**Homo sapiens DEFA5 (Defensin alpha 5)**

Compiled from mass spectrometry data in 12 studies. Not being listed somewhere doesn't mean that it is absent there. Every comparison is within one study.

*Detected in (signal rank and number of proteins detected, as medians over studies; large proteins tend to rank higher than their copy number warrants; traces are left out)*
ileum — no. 55 of 3500 (1 study)
intestine — no. 58 of 2200 (1 study)
feces — no. 110 of 610 (1 study)
jejunum — no. 76 of 160 (1 study)
stool — no. 150 of 370 (1 study)
colorectal cancer organoids — no. 950 of 6200 (1 study)
appendix — no. 840 of 2000 (1 study)
colon — no. 1500 of 4400 (2 studies, 700 to 2300)
ascending colon — no. 1100 of 2300 (1 study)
colorectal tumor — no. 4100 of 10000 (1 study)

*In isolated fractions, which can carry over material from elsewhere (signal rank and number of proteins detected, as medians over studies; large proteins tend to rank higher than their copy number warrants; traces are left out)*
colorectal cancer organoids, culture medium — no. 960 of 3700 (1 study)

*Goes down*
interferon gamma (600 ng/ml, 48 h) vs DMSO vehicle control — colorectal cancer patient-derived organoid cells expanded in culture — 3× (n=3)